**CD166 antigen (ALCAM) in Sus scrofa**

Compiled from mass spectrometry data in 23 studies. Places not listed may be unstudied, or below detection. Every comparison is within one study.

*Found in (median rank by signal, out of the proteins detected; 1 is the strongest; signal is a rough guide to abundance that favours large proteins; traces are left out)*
  bladder urothelium | no. 120 of 490 (1 study)
  anterior pituitary cells | no. 540 of 6400 (1 study)
  caudate nucleus | no. 550 of 5100 (1 study)
  cerebrospinal fluid | no. 290 of 740 (1 study)
  left ventricle | no. 820 of 5000 (1 study)
  endometrium | no. 890 of 5100 (1 study)
  lung | no. 970 of 4200 (2 studies, 950 to 1000)
  right ventricle | no. 1100 of 5000 (1 study)
  cerebral cortex | no. 1100 of 4600 (1 study)
  pituitary gland | no. 1400 of 6400 (1 study)
  lung | no. 1200 of 4600 (1 study)
  right atrium | no. 1300 of 5200 (1 study)
  liver | no. 1100 of 3700 (2 studies, 920 to 1300)
  heart left ventricle | no. 1100 of 3500 (1 study)
  pancreas | no. 1600 of 6500 (2 studies, 1200 to 1900)
  pancreatic ductal organoids | no. 1800 of 8300 (1 study)
  lung lower lobe | no. 1200 of 3200 (1 study)
  blood plasma | no. 690 of 1000 (1 study)
  kidney | no. 1200 of 3300 (1 study)
  left atrium | no. 1600 of 5200 (1 study)
  glomerulus | no. 820 of 1400 (1 study)
  lung upper lobe | no. 1200 of 2900 (1 study)
  heart | no. 1600 of 2400 (1 study)
  jejunum | no. 2000 of 3500 (1 study)
  ileum | no. 2000 of 3300 (1 study)
  cecum | no. 2100 of 3500 (1 study)
  granulosa cells | no. 2100 of 3100 (1 study)

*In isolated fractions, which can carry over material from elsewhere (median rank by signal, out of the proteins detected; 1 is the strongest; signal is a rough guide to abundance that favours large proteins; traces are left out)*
  gastric parietal cells, stimulation-associated vesicles | no. 270 of 2400 (1 study)
  gastric parietal cells, tubulovesicles | no. 260 of 2400 (1 study)

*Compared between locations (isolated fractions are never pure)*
  left atrium vs left ventricle — heart tissue biopsies of pigs — 3.1x lower (n=3)